# Vitis vinifera VIT_02s0025g00280 Histidine kinase/HSP90-like ATPase domain-containing protein

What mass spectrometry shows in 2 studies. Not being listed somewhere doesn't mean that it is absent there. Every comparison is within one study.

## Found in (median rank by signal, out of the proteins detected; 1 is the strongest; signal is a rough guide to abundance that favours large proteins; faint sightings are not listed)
berry mesocarp — no. 600 of 1400 (1 study)
leaf — no. 1300 of 2300 (1 study)
young leaf (Vitis vinifera with Grapevine red blotch virus) — no. 1400 of 2400 (1 study)
young leaf — no. 1500 of 2400 (1 study)
leaf (Vitis vinifera with Grapevine red blotch virus) — no. 1500 of 2400 (1 study)
leaf petiole (Vitis vinifera with Grapevine red blotch virus) — no. 2100 of 4000 (1 study)
leaf petiole — no. 2600 of 3900 (1 study)

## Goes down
veraison vs pre-veraison [berry mesocarp of Niagara Rosada grapevine]: 1.8x (n=3)